## Ugt2a1 UDP-glucuronosyltransferase 2A1 in Mus musculus [Q80X89]

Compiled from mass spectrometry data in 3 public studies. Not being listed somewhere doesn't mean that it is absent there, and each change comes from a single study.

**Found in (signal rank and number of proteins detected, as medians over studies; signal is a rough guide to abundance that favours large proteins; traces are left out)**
* neural progenitor cells — #4400 of 6300 (1 study)

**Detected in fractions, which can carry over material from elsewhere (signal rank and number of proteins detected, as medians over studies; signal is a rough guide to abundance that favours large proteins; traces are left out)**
* liver, membranes — #340 of 1600 (1 study)
* liver, mitochondria — #580 of 2200 (1 study)